Gly-Arg

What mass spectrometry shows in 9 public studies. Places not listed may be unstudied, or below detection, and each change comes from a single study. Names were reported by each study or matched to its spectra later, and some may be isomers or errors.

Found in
  cultured cells (Eggerthella lenta): 1 study
  cultured cells (Fusobacterium nucleatum): 1 study
  jejunum lumen (Homo sapiens): 1 study
  feces (Homo sapiens): 1 study
  intestinal lumen (Homo sapiens): 1 study
  stool (Homo sapiens): 1 study
  blood plasma (Homo sapiens): 1 study
  macrophages (Mus musculus): 1 study
  cecal contents (Mus musculus): 1 study
  cecal contents (Mus musculus with Eggerthella lenta): 1 study
  large intestine contents (Mus musculus): 1 study
  large intestine contents (Mus musculus with Eggerthella lenta): 1 study
  small intestine contents (Mus musculus): 1 study
  small intestine contents (Mus musculus with Eggerthella lenta): 1 study
  cerebral cortex (Mus musculus): 1 study
  feces (microbial community with Homo sapiens): 1 study

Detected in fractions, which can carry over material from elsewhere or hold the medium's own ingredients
  cultured cells, culture medium (Veillonella parvula): 1 study

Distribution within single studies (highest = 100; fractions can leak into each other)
  Mus musculus: pons 100, midbrain 81, medulla 77, thalamus 62, down to hippocampus 18

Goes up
  age 2 months vs birth, in feces of infants and young children: 1.7x (n=40)

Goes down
  48 h vs 6 h of growth in Gifu-R medium, in anaerobic liquid cultures of Eggerthella lenta (cells and medium): 1.6x (n=3)
  48 h vs 6 h of growth in CHG medium, in anaerobic liquid cultures of Fusobacterium nucleatum (cells and medium): 2.3x (n=3)
  48 h vs 6 h of growth in Gifu medium, in anaerobic liquid cultures of Fusobacterium nucleatum (cells and medium): 2.1x (n=3)